# CG10103, IST1 homolog in Drosophila melanogaster

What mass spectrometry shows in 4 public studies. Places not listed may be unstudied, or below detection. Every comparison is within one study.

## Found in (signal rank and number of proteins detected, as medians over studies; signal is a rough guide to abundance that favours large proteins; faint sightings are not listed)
female reproductive tract | no. 1100 of 1700 (1 study)
S2R+ cells | no. 2100 of 4200 (1 study)
whole body | no. 1900 of 3100 (1 study)

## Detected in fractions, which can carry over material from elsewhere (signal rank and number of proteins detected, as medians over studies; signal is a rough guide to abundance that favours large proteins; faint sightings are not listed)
S2 cells, lipid droplets | no. 1100 of 4100 (1 study)